Caenorhabditis elegans rps-2, Small ribosomal subunit protein uS5 [P51403]

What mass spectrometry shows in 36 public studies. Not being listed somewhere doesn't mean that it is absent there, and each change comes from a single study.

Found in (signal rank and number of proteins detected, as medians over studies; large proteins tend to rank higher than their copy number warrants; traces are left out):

germline	rank 11 of 720 (1 study)
gonad	rank 27 of 2500 (1 study)
whole animal	rank 42 of 4700 (4 studies, 17 to 110)
whole body	rank 44 of 4700 (11 studies, middle half 32 to 110)
whole organism	rank 44 of 3800 (7 studies, 24 to 95)
larva	rank 44 of 3300 (1 study)
embryo	rank 38 of 1900 (1 study)
intestine	rank 41 of 2100 (1 study)
young adult	rank 64 of 3000 (4 studies, 15 to 130)
L4 larva	rank 78 of 3800 (2 studies, 26 to 130)
adult worm	rank 71 of 2100 (1 study)
dauer larva	rank 150 of 3100 (1 study)
gravid adult	rank 220 of 3400 (1 study)
whole body (Caenorhabditis elegans with Salmonella enterica)	rank 110 of 320 (1 study)
whole worm	rank 240 of 1400 (1 study)

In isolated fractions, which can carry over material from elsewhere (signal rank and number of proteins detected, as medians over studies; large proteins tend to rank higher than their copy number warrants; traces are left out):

whole animal, polysomes	rank 14 of 2900 (1 study)
whole animal, insoluble fraction	rank 25 of 3900 (1 study)
whole-animal lysate, insoluble fraction	rank 41 of 2700 (1 study)
L4 larva, mitochondria	rank 74 of 5900 (1 study)
larva, soluble fraction	rank 49 of 790 (1 study)
whole-animal lysate, soluble fraction	rank 110 of 4000 (1 study)

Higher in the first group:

L3 larvae (exiting dauer) vs dauer larvae — whole daf-2(e1370) mutant Caenorhabditis elegans larvae — 3.8-fold (n=3)
added Hsp16.2 vs no added chaperone — insoluble fraction of lysate from non-synchronized hsp-17 deletion Caenorhabditis elegans heated at 37 °C — 2.9-fold (n=4)

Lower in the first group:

adult day 10 vs adult day 1 — single whole adult Caenorhabditis elegans worms — 2.7-fold (n=10)
adult day 5 vs adult day 1 — single whole adult Caenorhabditis elegans worms — 2.6-fold (n=11)
day 6 vs day 0, wild type — insoluble protein aggregates from Caenorhabditis elegans — 1.9-fold (n=3)
day 5 vs day 1 of adulthood, wild type — whole adult C. elegans worms — 2.5-fold (n=4)
day 15 vs day 1 of adulthood, wild type — whole adult C. elegans worms — 2.8-fold (n=4)
tif-1A RNAi vs control RNAi at adult day 12 — whole adult Caenorhabditis elegans worms fed E. coli HT115 — 1.7-fold (n=5)
rpn-6 RNAi vs empty vector RNAi — whole day 5 adult Caenorhabditis elegans worms — 1.5-fold (n=3)
200 µg/mL silica nanoparticles vs water mock control — whole 4-day-old adult Caenorhabditis elegans EG1285 unc-47p::GFP GABAergic reporter worms — 1.6-fold (n=6)
metformin (100 mM) vs untreated, in wild-type worms — whole wild-type Caenorhabditis elegans worms grown on E. coli — 1.8-fold (n=3)

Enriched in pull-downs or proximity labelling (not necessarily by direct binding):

SNA-2::GFP pull-down vs control beads, 5-Ph-IAA-AM-treated embryos — anti-GFP pull-downs from embryo extracts of C. elegans expressing SNA-2::GFP and auxin-degron-tagged SNA-3 — 2-fold (n=3)
SUT-1::GFP pull-down vs control beads, RNase-treated extract — anti-GFP pull-downs from RNase-treated embryo extracts of C. elegans expressing SUT-1::GFP — 7.8-fold (n=3)

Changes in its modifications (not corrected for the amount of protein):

K53 ubiquitination (diGly remnant on lysine) (P51403): rpn-6 RNAi vs empty-vector RNAi — whole day-5 adult Caenorhabditis elegans worms — 4.1-fold higher (n=3)
K62 ubiquitination (diGly remnant on lysine) (P51403): rpn-6 RNAi vs empty-vector RNAi — whole day-5 adult Caenorhabditis elegans worms — 6.8-fold higher (n=3)